Title: Mouse blastocysts after 5 days of mTOR inhibition compared with normal E4.5 embryos (1 to 330 of 660)

Mouse blastocysts were kept in a dormant, diapause-like state in vitro with the mTOR inhibitor RapaLink-1 for 5 days and compared with normal E4.5 embryos. mTOR inhibition suppresses growth and protein synthesis, and paused embryos are thought to rely on lipids as their main energy source.

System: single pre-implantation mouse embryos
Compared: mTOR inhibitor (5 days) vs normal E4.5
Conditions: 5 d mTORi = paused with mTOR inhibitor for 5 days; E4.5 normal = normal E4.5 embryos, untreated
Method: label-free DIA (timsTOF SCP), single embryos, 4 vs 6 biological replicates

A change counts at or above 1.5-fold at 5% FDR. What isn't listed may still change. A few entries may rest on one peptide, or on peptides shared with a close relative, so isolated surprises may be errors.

Of 4248 proteins tested, 335 were higher and 325 lower in “5 d mTORi” than in “E4.5 normal”.

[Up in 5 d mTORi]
Gene	Fold change	Same direction in
Gchfr	6.6-fold	4/4
Amn	5.6-fold	4/4
Adh1	5.2-fold	4/4
S100a13	5-fold	4/4
Tmem59	4.9-fold	4/4
Tpcn1	4.7-fold	3/3
Mfge8	4.7-fold	4/4
Abhd14b	4.6-fold	4/4
Acacb	4.5-fold	3/3
Hspb1	4.5-fold	4/4
Npl	4.4-fold	4/4
Abca3	4.2-fold	4/4
Htra1	4.1-fold	4/4
Rab25	4-fold	4/4
Abcd1	4-fold	4/4
Txn	4-fold	4/4
Ftl1	3.9-fold	4/4
Dzank1	3.9-fold	4/4
Rint1	3.8-fold	2/2
Osbpl1a	3.7-fold	4/4
Sh2d4a	3.5-fold	4/4
Kyat1	3.4-fold	4/4
Txndc11	3.4-fold	2/2
Pygb	3.4-fold	4/4
Gk	3.3-fold	4/4
Pcbd1	3.3-fold	4/4
Vwa5a	3.3-fold	4/4
Myadm	3.3-fold	4/4
Pdcd4	3.2-fold	4/4
Pcyox1	3.2-fold	4/4
Renbp	3.2-fold	4/4
Add3	3.2-fold	4/4
Gstm1	3.2-fold	4/4
Adss1	3.1-fold	4/4
Slc35a4	3.1-fold	3/3
Psme2	3.1-fold	4/4
Ssh2	3-fold	4/4
Macroh2a1	3-fold	4/4
Pfkl	3-fold	4/4
Cstb	2.9-fold	4/4
Crot	2.9-fold	4/4
Pgam2	2.9-fold	4/4
Ing3	2.9-fold	2/2
Tmsb4x	2.9-fold	4/4
Myof	2.9-fold	4/4
Slc25a24	2.8-fold	4/4
Pnpla7	2.8-fold	3/3
Ect2l	2.7-fold	2/2
Mov10	2.7-fold	4/4
Stard4	2.7-fold	4/4
Dpp7	2.7-fold	4/4
Cotl1	2.7-fold	4/4
Rraga	2.6-fold	4/4
Mvp	2.6-fold	4/4
Galk2	2.6-fold	4/4
Xylb	2.6-fold	4/4
Eml4	2.6-fold	4/4
Zyg11a	2.6-fold	2/2
Srgn	2.6-fold	4/4
Sun1	2.5-fold	4/4
Atxn1	2.5-fold	4/4
Ca2	2.4-fold	4/4
Pdlim4	2.4-fold	4/4
Nmrk1	2.4-fold	4/4
Utrn	2.4-fold	4/4
Gsdmc	2.4-fold	2/2
Clic1	2.4-fold	4/4
Pdlim2	2.4-fold	4/4
Pacsin3	2.4-fold	4/4
Lad1	2.4-fold	4/4
Cimap1a	2.4-fold	4/4
Dab2	2.4-fold	4/4
Cubn	2.4-fold	4/4
Eps8l2	2.4-fold	4/4
Cyp51a1	2.4-fold	4/4
Nnt	2.4-fold	4/4
Efnb1	2.3-fold	4/4
Iqgap1	2.3-fold	4/4
Psme1	2.3-fold	4/4
Wdr45b	2.3-fold	4/4
Anxa5	2.3-fold	4/4
Ctsz	2.3-fold	4/4
Ptges	2.3-fold	4/4
Mecp2	2.3-fold	4/4
Pold4	2.3-fold	4/4
Asl	2.3-fold	4/4
Reep3	2.3-fold	4/4
Ndufv3	2.3-fold	4/4
Atp6v0a1	2.3-fold	4/4
Ralbp1	2.2-fold	4/4
Acp3	2.2-fold	4/4
Zfp185	2.2-fold	4/4
Nbr1	2.2-fold	4/4
Bckdk	2.2-fold	4/4
Fam83g	2.2-fold	4/4
Prxl2b	2.2-fold	4/4
Erfe	2.2-fold	4/4
Lamb2	2.2-fold	4/4
Stt3a	2.2-fold	4/4
S100g	2.2-fold	4/4
Slc2a3	2.2-fold	4/4
Reps2	2.2-fold	4/4
Decr1	2.2-fold	4/4
Gnpda1	2.1-fold	4/4
Trim71	2.1-fold	4/4
Parp4	2.1-fold	4/4
Vdac3	2.1-fold	4/4
Mapk3	2.1-fold	4/4
Fabp3	2.1-fold	4/4
Tbpl2	2.1-fold	3/3
Susd2	2.1-fold	4/4
Slc25a11	2.1-fold	4/4
Acy1	2.1-fold	4/4
Uap1l1	2.1-fold	4/4
Gtf2a1	2.1-fold	4/4
Cox6a1	2.1-fold	4/4
Seh1l	2.1-fold	4/4
Septin9	2.1-fold	4/4
Hspg2	2.1-fold	4/4
Wbp2	2.1-fold	4/4
Arih2	2-fold	4/4
Apoe	2-fold	4/4
Dbi	2-fold	4/4
Ckmt1	2-fold	4/4
Sarg	2-fold	4/4
Tbc1d32	2-fold	4/4
Galnt2	2-fold	4/4
Tnpo3	2-fold	4/4
Lama1	2-fold	4/4
Ndc80	2-fold	4/4
Huwe1	2-fold	4/4
Lxn	2-fold	4/4
Me1	2-fold	4/4
Glul	2-fold	4/4
Aaas	2-fold	4/4
Src	2-fold	4/4
Q91Z58	2-fold	4/4
Aco1	2-fold	4/4
Tom1l1	2-fold	4/4
Maoa	2-fold	4/4
Acot8	2-fold	4/4
Rpl7l1	2-fold	3/3
Gys1	2-fold	4/4
Slc9a1	2-fold	4/4

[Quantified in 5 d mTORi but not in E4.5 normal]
Gene name	Replicates detected
Acox2	4/4
Vps13c	4/4
Muc1	4/4

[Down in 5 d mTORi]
Gene	Fold change	Same direction in
Padi6	7.1-fold	4/4
Bpgm	5.9-fold	4/4
Oas1e	5-fold	4/4
Bhmt	4.5-fold	4/4
Fam25a	4.4-fold	3/3
Stx18	4.2-fold	2/2
Uchl1	4.2-fold	4/4
Prss59	4.1-fold	3/3
Tomm6	3.8-fold	2/2
Bcat1	3.8-fold	4/4
Pla2g4c	3.8-fold	4/4
Aimp2	3.8-fold	3/3
Reep6	3.5-fold	4/4
2310061I04Rik	3.5-fold	3/3
Mthfd2	3.4-fold	2/2
Miox	3.4-fold	3/3
Isyna1	3.4-fold	4/4
Gda	3.3-fold	4/4
Dars2	3.3-fold	2/2
Blnk	3.3-fold	3/3
Tubb2a	3.3-fold	4/4
Alpg	3.2-fold	4/4
Aass	3.1-fold	4/4
Psat1	3.1-fold	4/4
Diaph3	3.1-fold	2/2
Slc15a2	3.1-fold	4/4
Gins4	3.1-fold	3/3
Ldhb	3.1-fold	4/4
Nlrp2	3-fold	2/2
Bdh1	3-fold	4/4
Eif2ak4	3-fold	2/2
Dnaja1	2.9-fold	4/4
Flnc	2.9-fold	3/3
Gls	2.9-fold	3/3
Ubp1	2.8-fold	3/3
Kif2c	2.7-fold	3/3
Bud23	2.7-fold	4/4
Nfatc2ip	2.7-fold	4/4
Tubb6	2.6-fold	4/4
Tpx2	2.6-fold	4/4
Nars1	2.6-fold	4/4
Dut	2.6-fold	4/4
Dnmt3b	2.6-fold	4/4
Ckb	2.5-fold	4/4
Cebpa	2.5-fold	4/4
Anln	2.4-fold	2/2
Tk1	2.4-fold	3/3
Dppa5a	2.4-fold	4/4
Tpt1	2.4-fold	4/4
Pgs1	2.4-fold	4/4
Gdpd1	2.4-fold	3/3
Rgn	2.4-fold	4/4
Cox16	2.4-fold	3/3
Dppa4	2.3-fold	3/3
Tyms	2.3-fold	4/4
Incenp	2.3-fold	3/3
Mrpl44	2.3-fold	3/3
Psph	2.3-fold	4/4
Npm2	2.3-fold	4/4
Hsph1	2.3-fold	4/4
Cdk1	2.3-fold	4/4
Hprt1	2.2-fold	4/4
Ctnnbl1	2.2-fold	4/4
Cdkn2aipnl	2.2-fold	4/4
Ggct	2.2-fold	4/4
Tmem41b	2.2-fold	3/3
Psap	2.2-fold	4/4
Ccnb1	2.2-fold	3/3
Asns	2.2-fold	4/4
Tubb3	2.2-fold	4/4
Ncapd2	2.2-fold	4/4
Kpna2	2.2-fold	4/4
Tubb4b	2.2-fold	4/4
Saal1	2.2-fold	3/3
Pwp1	2.2-fold	4/4
Pycr3	2.2-fold	4/4
Upp1	2.2-fold	4/4
Aars1	2.2-fold	4/4
Arg2	2.1-fold	4/4
Lmo7	2.1-fold	4/4
Pcbp2	2.1-fold	4/4
Aldh18a1	2.1-fold	4/4
Mcrip2	2.1-fold	2/2
Coq9	2.1-fold	4/4
Ube2z	2.1-fold	4/4
Cryl1	2.1-fold	4/4
Elac2	2.1-fold	2/2
Pole	2.1-fold	4/4
Oxct1	2.1-fold	4/4
Celf1	2.1-fold	4/4
Cfl1	2.1-fold	4/4
Caprin1	2.1-fold	4/4
Ppil1	2.1-fold	4/4
Rpa3	2-fold	4/4
Ube2d3/Ube2d2/Ube2d2b	2-fold	4/4
Trmt5	2-fold	4/4
Grpel1	2-fold	4/4
Fkbp8	2-fold	4/4
Gm55359	2-fold	2/2
Herc4	2-fold	3/3
Eef2	2-fold	4/4
Snrpf	2-fold	4/4
Nudt4	2-fold	4/4
Uck2	2-fold	4/4
Usp12	2-fold	4/4
Tigar	2-fold	4/4
Impdh1	2-fold	4/4
Mad2l1	2-fold	4/4
Aldh9a1	2-fold	4/4
Gmps	2-fold	4/4
G3bp2	2-fold	4/4
Fkbp4	2-fold	4/4
Eomes	2-fold	4/4
Epcam	2-fold	4/4
Memo1	2-fold	4/4
Tcea1	2-fold	4/4
Mecr	1.9-fold	4/4
Bcas3	1.9-fold	4/4
Tacc3	1.9-fold	4/4
Gars1	1.9-fold	4/4
Me2	1.9-fold	4/4
Ptma	1.9-fold	4/4
Pcna	1.9-fold	4/4
Trmt2a	1.9-fold	4/4
Tdh	1.9-fold	3/3
Kif4	1.9-fold	3/3
Tuba3a	1.9-fold	4/4
Edc4	1.9-fold	4/4
Pfn2	1.9-fold	3/3
Psmb1	1.9-fold	4/4
Tubb2b	1.9-fold	4/4
Ak4	1.9-fold	4/4
Rps17	1.9-fold	4/4
Abhd5	1.9-fold	4/4
S100a10	1.9-fold	4/4
Swi5	1.9-fold	4/4
Ahsa1	1.9-fold	4/4
Guk1	1.9-fold	4/4
Degs1	1.9-fold	3/3
Uvrag	1.9-fold	4/4
Ube2k	1.9-fold	4/4
Fahd2a	1.9-fold	4/4
Chrac1	1.9-fold	4/4
Ube2v1	1.9-fold	4/4

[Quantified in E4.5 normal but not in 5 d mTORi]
Gene	Replicates detected
Myl9	5/6
Smad7	6/6
Nexn	5/6
Clpb	6/6
Stat5a	6/6
Gm6133	5/6
Pycr1	5/6
Map3k4	6/6
Tmem70	5/6
Cdc123	6/6
BC051665	5/6
Ivns1abp	5/6
Ovca2	5/6
Zwilch	5/6
Naaa	5/6
Spc24	5/6
Ngrn	5/6
Uap1	6/6
N4bp2l2	5/6
Hsd17b7	5/6
Hlcs	5/6
Pptc7	6/6
Pank2	5/6
Spc25	5/6
Trub2	5/6
Elmo3	5/6
Gatb	5/6
Fbp1	6/6
Mlst8	5/6
Ano6	5/6
Etnk1	5/6
Hmgxb4	5/6
Cebpz	5/6
Sra1	6/6
Psmg2	5/6
Parp2	5/6
Cdca3	5/6
Aar2	5/6
Elmo2	6/6

Maternally inherited proteins such as Padi6, Uchl1 and Oas1e are strongly reduced after prolonged pausing, as are serine and one-carbon enzymes (Psat1, Mthfd2) and the replication factor Gins4. Lipid-handling proteins, including acetyl-CoA carboxylase 2, the peroxisomal transporter Abcd1 and glycerol kinase, are higher, and Acox2 was detected only in paused embryos. Paused embryos are older and were cultured in vitro, so time in culture contributes to the differences.